## Polyadenylate-binding protein (MGAL_10B050146), Mytilus galloprovincialis

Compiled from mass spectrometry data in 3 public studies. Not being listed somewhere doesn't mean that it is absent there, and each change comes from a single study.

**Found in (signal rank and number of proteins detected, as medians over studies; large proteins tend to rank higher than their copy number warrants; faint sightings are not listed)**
- hemocytes [#560 of 1100 (1 study)]
- gill [#1200 of 3600 (1 study)]
- oocytes [#1700 of 2700 (1 study)]